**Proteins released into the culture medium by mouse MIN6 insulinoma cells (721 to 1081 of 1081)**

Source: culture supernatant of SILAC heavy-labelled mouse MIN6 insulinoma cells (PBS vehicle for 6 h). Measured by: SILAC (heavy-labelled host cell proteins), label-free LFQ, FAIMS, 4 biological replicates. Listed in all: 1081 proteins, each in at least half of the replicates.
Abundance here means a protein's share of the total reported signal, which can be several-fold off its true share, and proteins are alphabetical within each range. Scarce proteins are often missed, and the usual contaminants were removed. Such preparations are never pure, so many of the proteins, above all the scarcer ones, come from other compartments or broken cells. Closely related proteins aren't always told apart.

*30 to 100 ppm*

| Gene | Protein | Known location |
| --- | --- | --- |
| Aacs | Acetoacetyl-CoA synthetase | cytoplasm and cytosol |
| Aak1 | AP2-associated protein kinase 1 | cell membrane and membrane |
| Acbd3 | Golgi resident protein GCP60 | Golgi and mitochondrion |
| Acin1 | Apoptotic chromatin condensation inducer in the nucleus | nucleus and nucleoplasm |
| Actbl2 | Beta-actin-like protein 2 | cytoplasm and cytoskeleton |
| Ada | Adenosine deaminase | cell membrane and cell junction |
| Adprh | ADP-ribosylhydrolase ARH1 |  |
| Adss2 | Adenylosuccinate synthetase isozyme 2 | cytoplasm and mitochondrion |
| Aga | N(4)-(beta-N-acetylglucosaminyl)-L-asparaginase | lysosome |
| Agt | Angiotensinogen | secreted |
| Ahcy | Adenosylhomocysteinase | cytoplasm and melanosome |
| Aimp2 | Aminoacyl tRNA synthase complex-interacting multifunctional protein 2 | cytoplasm and cytosol |
| Aip | AH receptor-interacting protein | cytoplasm |
| Ak1 | Adenylate kinase isoenzyme 1 | cytoplasm |
| Ank2 | Ankyrin-2 | cytoplasm and cytoskeleton |
| Anxa2 | Annexin A2 | secreted and extracellular space |
| Anxa7 | Annexin A7 |  |
| Ap1s2 | AP-1 complex subunit sigma-2 | Golgi and cytoplasmic vesicle membrane |
| Ap2m1 | AP-2 complex subunit mu | cell membrane and membrane |
| Arfgap2 | ADP-ribosylation factor GTPase-activating protein 2 | cytoplasm and Golgi |
| Arpc5 | Actin-related protein 2/3 complex subunit 5 | cytoplasm and cytoskeleton |
| Arpc5l | Actin-related protein 2/3 complex subunit 5-like protein | cytoplasm and cytoskeleton |
| Asl | Argininosuccinate lyase |  |
| Atp6v0d1 | V-type proton ATPase subunit d 1 | membrane and lysosome |
| Atp6v1h | V-type proton ATPase subunit H | cytoplasmic vesicle and clathrin-coated vesicle membrane |
| Atxn2 | Ataxin-2 | cytoplasm |
| Bphl | Serine hydrolase BPHL | mitochondrion |
| Brk1 | Protein BRICK1 | cytoplasm and cytoskeleton |
| Capn2 | Calpain-2 catalytic subunit | cytoplasm and cell membrane |
| Capns1 | Calpain small subunit 1 | cytoplasm and cell membrane |
| Ccdc22 | Coiled-coil domain-containing protein 22 | endosome and cytoplasm |
| Cct7 | T-complex protein 1 subunit eta | cytoplasm |
| Cdk1 | Cyclin-dependent kinase 1 | nucleus and cytoplasm |
| Cherp | Calcium homeostasis endoplasmic reticulum protein | cytoplasm and perinuclear region |
| Chm | Rab proteins geranylgeranyltransferase component A 1 | cytoplasm and cytosol |
| Commd10 | COMM domain-containing protein 10 | cytoplasm and nucleus |
| Cops8 | COP9 signalosome complex subunit 8 | cytoplasm and nucleus |
| Cpsf7 | Cleavage and polyadenylation specificity factor subunit 7 | nucleus and cytoplasm |
| Crip2 | Cysteine-rich protein 2 |  |
| Crkl | Crk-like protein |  |
| Cse1l | Exportin-2 | cytoplasm and nucleus |
| Ctnnd1 | Catenin delta-1 | cell junction and adherens junction |
| Ctsd | Cathepsin D | lysosome and melanosome |
| Cul2 | Cullin-2 | nucleus |
| Dctn3 | Dynactin subunit 3 | cytoplasm and cytoskeleton |
| Dcun1d1 | DCN1-like protein 1 | nucleus and cytoplasm |
| Dcx | Neuronal migration protein doublecortin | cytoplasm and cell projection |
| Ddx19a | ATP-dependent RNA helicase DDX19A | cytoplasm and nucleus |
| Ddx6 | Probable ATP-dependent RNA helicase DDX6 | cytoplasm and p-body |
| Dhx15 | ATP-dependent RNA helicase DHX15 | nucleus and nucleolus |
| Dis3 | Exosome complex exonuclease RRP44 | cytoplasm and nucleus |
| Dlg1 | Disks large homolog 1 | cell membrane and basolateral cell membrane |
| Dnajb11 | DnaJ homolog subfamily B member 11 | endoplasmic reticulum |
| Dnajb9 | DnaJ homolog subfamily B member 9 | endoplasmic reticulum |
| Dpy30 | Protein dpy-30 homolog | nucleus and Golgi |
| Dst | Dystonin | cytoplasm and cytoskeleton |
| Dtymk | Thymidylate kinase |  |
| Dusp23 | Dual specificity protein phosphatase 23 | cytoplasm and cytosol |
| Eif3l | Eukaryotic translation initiation factor 3 subunit L | cytoplasm |
| Eif4b | Eukaryotic translation initiation factor 4B |  |
| Eif4g2 | Eukaryotic translation initiation factor 4 gamma 2 |  |
| Elavl2 | ELAV-like protein 2 |  |
| Elob | Elongin-B | nucleus |
| Fam50a | Protein FAM50A | nucleus |
| Farsb | Phenylalanine--tRNA ligase beta subunit | cytoplasm |
| Fen1 | Flap endonuclease 1 | nucleus and nucleolus |
| Fkbp9 | Peptidyl-prolyl cis-trans isomerase FKBP9 | endoplasmic reticulum |
| Fth1 | Ferritin heavy chain | cytoplasm and cytoplasmic vesicle |
| Gak | Cyclin-G-associated kinase | cytoplasm and perinuclear region |
| Gart | Trifunctional purine biosynthetic protein adenosine-3 |  |
| Gba1 | Lysosomal acid glucosylceramidase | lysosome |
| Gclc | Glutamate--cysteine ligase catalytic subunit |  |
| Glg1 | Golgi apparatus protein 1 | cell membrane and Golgi |
| Gmpr | GMP reductase 1 |  |
| Gmpr2 | GMP reductase 2 |  |
| Gnao1 | Guanine nucleotide-binding protein G(o) subunit alpha | cell membrane and membrane |
| Gng12 | Guanine nucleotide-binding protein G(I)/G(S)/G(O) subunit gamma-12 | cell membrane |
| Golga3 | Golgin subfamily A member 3 | cytoplasm and Golgi |
| Golga5 | Golgin subfamily A member 5 | Golgi |
| Gpc1 | Glypican-1 | cell membrane and endosome |
| Gpx4 | Phospholipid hydroperoxide glutathione peroxidase GPX4 | mitochondrion and cytoplasm |
| Gss | Glutathione synthetase |  |
| Gstm2 | Glutathione S-transferase Mu 2 | cytoplasm |
| Hapln4 | Hyaluronan and proteoglycan link protein 4 | secreted and extracellular space |
| Hibch | 3-hydroxyisobutyryl-CoA hydrolase, mitochondrial | mitochondrion |
| Hint3 | Adenosine 5'-monophosphoramidase HINT3 | cytoplasm and nucleus |
| Hmox1 | Heme oxygenase 1 | endoplasmic reticulum |
| Hnrnph3 | Heterogeneous nuclear ribonucleoprotein H3 |  |
| Hs1bp3 | HCLS1-binding protein 3 |  |
| Hspa4l | Heat shock 70 kDa protein 4L | cytoplasm and nucleus |
| Hspe1 | 10 kDa heat shock protein, mitochondrial | mitochondrion |
| Hypk | Huntingtin-interacting protein K | nucleus and cytoplasm |
| Iars1 | Isoleucine--tRNA ligase, cytoplasmic | cytoplasm and cytosol |
| Idh3a | Isocitrate dehydrogenase [NAD] subunit alpha, mitochondrial | mitochondrion |
| Igf2r | Cation-independent mannose-6-phosphate receptor | Golgi and endosome membrane |
| Lancl1 | Glutathione S-transferase LANCL1 | cytoplasm and cell membrane |
| Lap3 | Cytosol aminopeptidase | cytoplasm |
| Lars1 | Leucine--tRNA ligase, cytoplasmic | cytoplasm |
| Lcmt1 | Leucine carboxyl methyltransferase 1 |  |
| Lpp | Lipoma-preferred partner homolog | nucleus and cytoplasm |
| Maged1 | Melanoma-associated antigen D1 | nucleus and cytoplasm |
| Man2b1 | Lysosomal alpha-mannosidase | lysosome |
| Map2k1 | Dual specificity mitogen-activated protein kinase kinase 1 | cytoplasm and cytoskeleton |
| Mapre3 | Microtubule-associated protein RP/EB family member 3 | cytoplasm and cytoskeleton |
| Mapt | Microtubule-associated protein tau | cytoplasm and cytosol |
| Mcm7 | DNA replication licensing factor MCM7 | nucleus and chromosome |
| Mdp1 | Magnesium-dependent phosphatase 1 |  |
| Mrfap1 | MORF4 family-associated protein 1 | nucleus and cytoplasm |
| Mri1 | Methylthioribose-1-phosphate isomerase | cytoplasm and nucleus |
| Msi2 | RNA-binding protein Musashi homolog 2 | cytoplasm |
| Mt2 | Metallothionein-2 |  |
| Mtap | S-methyl-5'-thioadenosine phosphorylase | cytoplasm and nucleus |
| Mthfd1 | C-1-tetrahydrofolate synthase, cytoplasmic | cytoplasm |
| Mycbp | c-Myc-binding protein | cytoplasm and nucleus |
| Nae1 | NEDD8-activating enzyme E1 regulatory subunit | cell membrane |
| Nefl | Neurofilament light polypeptide | cell projection and axon |
| Nme3 | Nucleoside diphosphate kinase 3 | mitochondrion and cytoplasm |
| Npm1 | Nucleophosmin | nucleus and nucleolus |
| Nptx2 | Neuronal pentraxin-2 | secreted |
| Nsf | Vesicle-fusing ATPase | cytoplasm |
| Nsfl1c | NSFL1 cofactor p47 | nucleus and Golgi |
| Nt5c | 5'(3')-deoxyribonucleotidase, cytosolic type | cytoplasm |
| Nt5c2 | Cytosolic purine 5'-nucleotidase | cytoplasm and cytosol |
| Ntm | Neurotrimin | cell membrane |
| Nudt16l1 | Tudor-interacting repair regulator protein | nucleus |
| Nup62 | Nuclear pore glycoprotein p62 | nucleus and nuclear pore complex |
| Nup93 | Nuclear pore complex protein Nup93 | nucleus and nuclear pore complex |
| Ocrl | Inositol polyphosphate 5-phosphatase OCRL | cytoplasmic vesicle and phagosome membrane |
| Ogt | UDP-N-acetylglucosamine--peptide N-acetylglucosaminyltransferase 110 kDa subunit | cytoplasm and nucleus |
| Osbp | Oxysterol-binding protein 1 | cytoplasm and cytosol |
| Pabpn1 | Polyadenylate-binding protein 2 | cytoplasm and nucleus |
| Pacsin2 | Protein kinase C and casein kinase substrate in neurons protein 2 | cytoplasm and cytoskeleton |
| Parp1 | Poly [ADP-ribose] polymerase 1 | chromosome and nucleus |
| Pcbp2 | Poly(rC)-binding protein 2 | nucleus and cytoplasm |
| Pck2 | Phosphoenolpyruvate carboxykinase [GTP], mitochondrial | mitochondrion |
| Pdxp | Chronophin | cytoplasm and cytosol |
| Pgm1 | Phosphoglucomutase-1 | cytoplasm |
| Phyhipl | Phytanoyl-CoA hydroxylase-interacting protein-like |  |
| Pithd1 | PITH domain-containing protein 1 | cytoplasm |
| Ppil1 | Peptidyl-prolyl cis-trans isomerase-like 1 | nucleus |
| Ppm1f | Protein phosphatase 1F |  |
| Ppp1cc | Serine/threonine-protein phosphatase PP1-gamma catalytic subunit | cytoplasm and nucleus |
| Ppp2r2a | Serine/threonine-protein phosphatase 2A 55 kDa regulatory subunit B alpha isoform |  |
| Ppp6c | Serine/threonine-protein phosphatase 6 catalytic subunit | mitochondrion and cytoplasm |
| Ppwd1 | Peptidylprolyl isomerase domain and WD repeat-containing protein 1 | nucleus |
| Prcc | Papillary Renal Cell carcinoma (Translocation-associated) |  |
| Prpf4 | U4/U6 small nuclear ribonucleoprotein Prp4 | nucleus |
| Prpsap2 | Phosphoribosyl pyrophosphate synthase-associated protein 2 |  |
| Psmc1 | 26S proteasome regulatory subunit 4 | cytoplasm and nucleus |
| Psmc2 | 26S proteasome regulatory subunit 7 | cytoplasm |
| Psmd11 | 26S proteasome non-ATPase regulatory subunit 11 |  |
| Psmd13 | 26S proteasome non-ATPase regulatory subunit 13 |  |
| Psmf1 | Proteasome inhibitor PI31 subunit | cytoplasm and endoplasmic reticulum |
| Ptpn23 | Tyrosine-protein phosphatase non-receptor type 23 | nucleus and cytoplasm |
| Rab5c | Ras-related protein Rab-5C | cell membrane and early endosome membrane |
| Ranbp1 | Ran-specific GTPase-activating protein |  |
| Rbbp9 | Serine hydrolase RBBP9 |  |
| Rbm39 | RNA-binding protein 39 | nucleus |
| Rbm8a | RNA-binding protein 8A | nucleus and cytoplasm |
| Rnase4 | Ribonuclease 4 | secreted |
| Rnaseh2c | Ribonuclease H2 subunit C | nucleus |
| RO60 | RNA-binding protein Ro60 | cytoplasm |
| Rpl10a | Large ribosomal subunit protein uL1 | cytoplasm |
| Rpl7 | Large ribosomal subunit protein uL30 | cytoplasm |
| Rplp0 | Large ribosomal subunit protein uL10 | nucleus and cytoplasm |
| Rps3a | Small ribosomal subunit protein eS1 | cytoplasm and nucleus |
| Rps4x | Small ribosomal subunit protein eS4 | cytoplasm and nucleus |
| Ruvbl2 | RuvB-like 2 | nucleus and nucleoplasm |
| S100a13 | Protein S100-A13 | cytoplasm and secreted |
| Scamp1 | Secretory carrier-associated membrane protein 1 | Golgi and recycling endosome membrane |
| Scrn2 | Secernin-2 |  |
| Scrn3 | Secernin-3 |  |
| Sec23a | Protein transport protein Sec23A | cytoplasmic vesicle and copii-coated vesicle membrane |
| Sec23ip | SEC23-interacting protein | cytoplasmic vesicle and copii-coated vesicle membrane |
| Sepsecs | O-phosphoseryl-tRNA(Sec) selenium transferase | cytoplasm |
| Septin7 | Septin-7 | cytoplasm and chromosome |
| Sh3kbp1 | SH3 domain-containing kinase-binding protein 1 | cytoplasm and cytoskeleton |
| Sirt2 | NAD-dependent protein deacetylase sirtuin-2 | nucleus and cytoplasm |
| Slc7a14 | Solute carrier family 7 member 14 | lysosome |
| Smarcc2 | SWI/SNF complex subunit SMARCC2 | nucleus |
| Snrnp40 | U5 small nuclear ribonucleoprotein 40 kDa protein | nucleus |
| Snrpg | Small nuclear ribonucleoprotein G | cytoplasm and cytosol |
| Snw1 | SNW domain-containing protein 1 | nucleus |
| Snx6 | Sorting nexin-6 | early endosome membrane and cytoplasmic vesicle |
| Sod2 | Superoxide dismutase [Mn], mitochondrial | mitochondrion |
| Sord | Sorbitol dehydrogenase | mitochondrion and cell projection |
| Spag7 | Sperm-associated antigen 7 | nucleus |
| Spag9 | C-Jun-amino-terminal kinase-interacting protein 4 | cytoplasm and perinuclear region |
| Sphkap | A-kinase anchor protein SPHKAP | cytoplasm |
| Spr | Sepiapterin reductase | cytoplasm |
| Sri | Sorcin | cytoplasm and sarcoplasmic reticulum membrane |
| Stub1 | E3 ubiquitin-protein ligase CHIP | cytoplasm and nucleus |
| Stx12 | Syntaxin-12 | endosome membrane and Golgi |
| Sytl4 | Synaptotagmin-like protein 4 | membrane and cytoplasmic vesicle |
| Tacc2 | Transforming, acidic coiled-coil containing protein 2 |  |
| Tagln3 | Transgelin-3 |  |
| Tbc1d17 | TBC1 domain family member 17 | cytoplasmic vesicle and autophagosome |
| Tbcb | Tubulin-folding cofactor B | cytoplasm and cytoskeleton |
| Tfrc | Transferrin receptor protein 1 | cell membrane and melanosome |
| Tigar | Fructose-2,6-bisphosphatase TIGAR | cytoplasm and nucleus |
| Tjp1 | Tight junction protein 1 | cell membrane and cell junction |
| Tln1 | Talin-1 | cell projection and ruffle membrane |
| Tom1 | Target of Myb1 membrane trafficking protein | cytoplasm and endosome membrane |
| Tp53bp1 | TP53-binding protein 1 | nucleus and chromosome |
| Tpp1 | Tripeptidyl-peptidase 1 | lysosome and melanosome |
| Trappc6b | Trafficking protein particle complex subunit 6B | Golgi and endoplasmic reticulum |
| Trip11 | Thyroid hormone receptor interactor 11 |  |
| Trip4 | Activating signal cointegrator 1 | nucleus and cytoplasm |
| Trnt1 | CCA tRNA nucleotidyltransferase 1, mitochondrial | mitochondrion and cytoplasm |
| Tsn | Translin | cytoplasm and nucleus |
| Tssc4 | U5 small nuclear ribonucleoprotein TSSC4 | nucleus and cytoplasm |
| Txlna | Alpha-taxilin |  |
| Tyms | Thymidylate synthase | nucleus and cytoplasm |
| Uap1 | UDP-N-acetylhexosamine pyrophosphorylase | cytoplasm and cytosol |
| Uba2 | SUMO-activating enzyme subunit 2 | cytoplasm and nucleus |
| Uba3 | NEDD8-activating enzyme E1 catalytic subunit |  |
| Ubxn1 | UBX domain-containing protein 1 | cytoplasm |
| Uggt1 | UDP-glucose:glycoprotein glucosyltransferase 1 | endoplasmic reticulum |
| Ugp2 | UTP--glucose-1-phosphate uridylyltransferase | cytoplasm |
| Upf1 | Regulator of nonsense transcripts 1 | cytoplasm and p-body |
| Utrn | Utrophin |  |
| Vcl | Vinculin | cell membrane and cell junction |
| Vps26a | Vacuolar protein sorting-associated protein 26A | cytoplasm and endosome membrane |
| Vps45 | Vacuolar protein sorting-associated protein 45 | Golgi and endosome membrane |
| Wdr82 | WD repeat-containing protein 82 | nucleus and chromosome |
| Wnk1 | Serine/threonine-protein kinase WNK1 | cytoplasm and nucleus |
| Xpo1 | Exportin-1 | cytoplasm and nucleus |
| Zc3h14 | Zinc finger CCCH domain-containing protein 14 | nucleus |
| Znrf2 | E3 ubiquitin-protein ligase ZNRF2 | endosome membrane and lysosome |
| Zpr1 | Zinc finger protein ZPR1 | nucleus and cytoplasm |

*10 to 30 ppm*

| Gene | Protein name | Known location |
| --- | --- | --- |
| Acyp2 | Acylphosphatase-2 |  |
| Alad | Delta-aminolevulinic acid dehydratase | cytoplasm and cytosol |
| Ankfy1 | Rabankyrin-5 | cytoplasm and endosome membrane |
| Ap1g1 | AP-1 complex subunit gamma-1 | Golgi and cytoplasmic vesicle |
| Aplp1 | Amyloid beta precursor like protein 1 | cell membrane and cytoplasm |
| Arl1 | ADP-ribosylation factor-like protein 1 | Golgi and membrane |
| Arl2 | ADP-ribosylation factor-like protein 2 | mitochondrion and cytoplasm |
| Asap1 | Arf-GAP with SH3 domain, ANK repeat and PH domain-containing protein 1 | cytoplasm and membrane |
| Atg16l1 | Autophagy-related protein 16-1 | cytoplasm and preautophagosomal structure membrane |
| Baiap2l1 | BAR/IMD domain-containing adapter protein 2-like 1 | cytoplasm and cytoskeleton |
| Brox | BRO1 domain-containing protein BROX | nucleus |
| Bsdc1 | BSD domain-containing protein 1 |  |
| Cdh2 | Cadherin-2 | cell membrane and sarcolemma |
| Cdkn2c | Cyclin-dependent kinase 4 inhibitor C |  |
| Chka | Choline kinase alpha | cytoplasm and cytosol |
| Chordc1 | Cysteine and histidine-rich domain-containing protein 1 |  |
| Clint1 | Clathrin interactor 1 | cytoplasm and perinuclear region |
| Clip1 | CAP-Gly domain-containing linker protein 1 | cytoplasm and cytoskeleton |
| Cpox | Oxygen-dependent coproporphyrinogen-III oxidase, mitochondrial | mitochondrion |
| Csad | Cysteine sulfinic acid decarboxylase |  |
| Cul3 | Cullin-3 | nucleus and Golgi |
| Dcp1a | mRNA-decapping enzyme 1A | cytoplasm and p-body |
| Dctpp1 | dCTP pyrophosphatase 1 | cytoplasm and cytosol |
| Dennd4c | DENN domain-containing protein 4C | cytoplasmic vesicle membrane and cell membrane |
| Dhfr | Dihydrofolate reductase | mitochondrion and cytoplasm |
| Dnm1l | Dynamin-1-like protein | cytoplasm and cytosol |
| Dohh | Deoxyhypusine hydroxylase |  |
| Dtd2 | D-aminoacyl-tRNA deacylase 2 | cytoplasm |
| Eci1 | Enoyl-CoA delta isomerase 1, mitochondrial | mitochondrion |
| Edc4 | Enhancer of mRNA-decapping protein 4 | cytoplasm and p-body |
| Emd | Emerin | nucleus |
| Eprs1 | Bifunctional glutamate/proline--tRNA ligase | cytoplasm and cytosol |
| Erap1 | Endoplasmic reticulum aminopeptidase 1 | endoplasmic reticulum |
| Gid8 | Glucose-induced degradation protein 8 homolog | cytoplasm and nucleus |
| Glb1 | Beta-galactosidase | lysosome |
| Gnaq | Guanine nucleotide-binding protein G(q) subunit alpha | cell membrane and Golgi |
| Golga4 | Golgin subfamily A member 4 | cytoplasm and Golgi |
| Gpd1l | Glycerol-3-phosphate dehydrogenase 1-like protein | cytoplasm |
| Gprin1 | G protein-regulated inducer of neurite outgrowth 1 | cell membrane and cell projection |
| Grpel1 | GrpE protein homolog 1, mitochondrial | mitochondrion |
| Gstt1 | Glutathione S-transferase theta-1 | cytoplasm and nucleus |
| Guk1 | Guanylate kinase | photoreceptor inner segment and cytoplasm |
| Hmgb2 | High mobility group protein B2 | nucleus and chromosome |
| Hpcal1 | Hippocalcin-like protein 1 | membrane |
| Hpf1 | Histone PARylation factor 1 | chromosome and nucleus |
| Itfg2 | KICSTOR complex protein ITFG2 | lysosome |
| Khdc4 | KH homology domain-containing protein 4 | nucleus and cytoplasm |
| Kifbp | KIF-binding protein | cytoplasm and cytoskeleton |
| Ktn1 | Kinectin |  |
| Lhpp | Phospholysine phosphohistidine inorganic pyrophosphate phosphatase | cytoplasm and nucleus |
| Lrba | Lipopolysaccharide-responsive and beige-like anchor protein | cell membrane and endoplasmic reticulum |
| Neo1 | Neogenin | cell membrane |
| Nit2 | Omega-amidase NIT2 | cytoplasm |
| Nln | Neurolysin, mitochondrial | mitochondrion and cytoplasm |
| Nqo2 | Ribosyldihydronicotinamide dehydrogenase [quinone] | cytoplasm |
| Nudcd1 | NudC domain-containing protein 1 | cytoplasm and nucleus |
| Nudt9 | ADP-ribose pyrophosphatase, mitochondrial | mitochondrion |
| Paox | Peroxisomal N(1)-acetyl-spermine/spermidine oxidase | peroxisome and cytoplasm |
| Pbld2 | Phenazine biosynthesis-like domain-containing protein 2 |  |
| Pcbp3 | Poly(rC)-binding protein 3 | cytoplasm |
| Pfkfb2 | 6-phosphofructo-2-kinase/fructose-2,6-bisphosphatase 2 |  |
| Phactr4 | Phosphatase and actin regulator 4 | cytoplasm and cell projection |
| Phyhip | Phytanoyl-CoA hydroxylase-interacting protein |  |
| Pld3 | 5'-3' exonuclease PLD3 | endoplasmic reticulum and lysosome |
| Poldip3 | Polymerase delta-interacting protein 3 | nucleus and cytoplasm |
| Polr2g | DNA-directed RNA polymerase II subunit RPB7 | nucleus |
| Ppm1a | Protein phosphatase 1A | nucleus and cytoplasm |
| Ppp4c | Serine/threonine-protein phosphatase 4 catalytic subunit | cytoplasm and nucleus |
| Prkag1 | 5'-AMP-activated protein kinase subunit gamma-1 |  |
| Prpf8 | Pre-mRNA-processing-splicing factor 8 | nucleus |
| Psmc4 | 26S proteasome regulatory subunit 6B | cytoplasm and nucleus |
| Psmc6 | 26S proteasome regulatory subunit 10B | cytoplasm and nucleus |
| Psme2 | Proteasome activator complex subunit 2 |  |
| Pum1 | Pumilio homolog 1 | cytoplasm and p-body |
| Q91V76 | Ester hydrolase C11orf54 homolog | nucleus and cytoplasm |
| Rab22a | Ras-related protein Rab-22A | endosome membrane and cell membrane |
| Rab4a | Ras-related protein Rab-4A | membrane and cytoplasm |
| Rab4b | Ras-related protein Rab-4B | cell membrane and early endosome membrane |
| Rabep1 | Rab GTPase-binding effector protein 1 | cytoplasm and early endosome |
| Rabggta | Geranylgeranyl transferase type-2 subunit alpha |  |
| Rbm10 | RNA-binding protein 10 | nucleus |
| Rbm14 | RNA-binding protein 14 | nucleus and nucleolus |
| Rnaseh2a | Ribonuclease H2 subunit A | nucleus |
| Rnaset2 | Ribonuclease T2 |  |
| Rnpep | Aminopeptidase B | secreted |
| Rpl12 | Large ribosomal subunit protein uL11 | cytoplasm |
| Rpl13 | Large ribosomal subunit protein eL13 | cytoplasm |
| Rpl14 | Large ribosomal subunit protein eL14 | cytoplasm |
| Rpl23a | Large ribosomal subunit protein uL23 | cytoplasm and nucleus |
| Rraga | Ras-related GTP-binding protein A | cytoplasm and nucleus |
| Sae1 | SUMO-activating enzyme subunit 1 | nucleus |
| Samhd1 | Deoxynucleoside triphosphate triphosphohydrolase SAMHD1 | nucleus and chromosome |
| Sart1 | U4/U6.U5 tri-snRNP-associated protein 1 | nucleus |
| Sirpa | Tyrosine-protein phosphatase non-receptor type substrate 1 | membrane |
| Sirt5 | NAD-dependent protein deacylase sirtuin-5, mitochondrial | mitochondrion and cytoplasm |
| Slitrk6/Slitrk5 | SLIT and NTRK-like protein 6 | cell membrane |
| Smad4 | Mothers against decapentaplegic homolog 4 | cytoplasm and nucleus |
| Smap2 | Stromal membrane-associated protein 2 | cytoplasm |
| Specc1l | Cytospin-A | cytoplasm and cytoskeleton |
| Spg21 | Maspardin | cytoplasm |
| St13 | Hsc70-interacting protein | cytoplasm |
| Stx7 | Syntaxin-7 | early endosome membrane |
| Tcf4/Tcf12 | Transcription factor 4 | nucleus |
| Thrap3 | Thyroid hormone receptor-associated protein 3 | nucleus and nucleoplasm |
| Thtpa | Thiamine-triphosphatase | cytoplasm |
| Tia1 | Cytotoxic granule associated RNA binding protein TIA1 | nucleus and cytoplasm |
| Tpk1 | Thiamine pyrophosphokinase 1 |  |
| Trappc4 | Trafficking protein particle complex subunit 4 | postsynaptic cell membrane and Golgi |
| Trmt112 | Multifunctional methyltransferase subunit TRM112-like protein | nucleus and nucleoplasm |
| Tsc22d2 | TSC22 domain family protein 2 |  |
| Tsg101 | Tumor susceptibility gene 101 protein | cytoplasm and early endosome membrane |
| Tubb6 | Tubulin beta-6 chain | cytoplasm and cytoskeleton |
| Txnl4a | Thioredoxin-like protein 4A | nucleus |
| Uba6 | Ubiquitin-like modifier-activating enzyme 6 |  |
| Vps26b | Vacuolar protein sorting-associated protein 26B | cytoplasm and membrane |
| Vrk1 | Serine/threonine-protein kinase VRK1 | nucleus and cytoplasm |
| Xpo7 | Exportin-7 | cytoplasm and nucleus |
| Xylb | Xylulose kinase |  |
| Yars1 | Tyrosine--tRNA ligase, cytoplasmic | cytoplasm and nucleus |
| Ybx1 | Y-box-binding protein 1 | cytoplasm and nucleus |
| Zc3hav1 | Zinc finger CCCH-type antiviral protein 1 | cytoplasm and nucleus |

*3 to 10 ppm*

| Gene | Name | Known location |
| --- | --- | --- |
| Aifm1 | Apoptosis-inducing factor 1, mitochondrial | mitochondrion and cytoplasm |
| Cask | Peripheral plasma membrane protein CASK | nucleus and cytoplasm |
| Fhit | Bis(5'-adenosyl)-triphosphatase | cytoplasm and nucleus |
| Gprasp2 | G-protein coupled receptor-associated sorting protein 2 |  |
| Irf2bp1 | Interferon regulatory factor 2-binding protein 1 | nucleus |
| Nbea | Neurobeachin | membrane and endomembrane system |
| Por | NADPH--cytochrome P450 reductase | endoplasmic reticulum |
| Slc38a10 | Solute carrier family 38 member 10 | membrane |
| Slc3a2 | Amino acid transporter heavy chain SLC3A2 | apical cell membrane and cell membrane |
| Uck1 | Uridine-cytidine kinase 1 |  |